Gallus gallus AP2M1 AP-2 complex subunit mu

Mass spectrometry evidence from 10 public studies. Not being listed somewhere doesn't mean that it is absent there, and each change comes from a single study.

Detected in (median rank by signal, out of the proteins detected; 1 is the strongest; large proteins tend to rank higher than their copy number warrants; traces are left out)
brain; #350 of 6300 (1 study)
chondrogenic micromass culture; #480 of 5900 (1 study)
embryonic fibroblasts; #300 of 2300 (1 study)
bursa of Fabricius (Gallus gallus with Reticuloendotheliosis virus); #590 of 5600 (1 study)
liver; #1000 of 5300 (1 study)
midbrain; #1300 of 5800 (1 study)
DT40 cells; #1700 of 5100 (2 studies)
DF-1 cells; #1400 of 2800 (1 study)
DF-1 cells (Gallus gallus with Infectious bursal disease virus); #1500 of 2900 (1 study)

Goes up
chondrogenic micromass cultures from chicken embryonic limb bud chondroprogenitor cells; day 15 vs day 1 of chondrogenic culture: 1.8x (n=3)
chondrogenic micromass cultures from chicken embryonic limb bud chondroprogenitor cells; day 6 vs day 1 of chondrogenic culture: 2.1x (n=3)

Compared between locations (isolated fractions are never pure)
Gallus gallus embryo cells; migrasomes (collagen) vs cell body: 2.1x higher (n=3)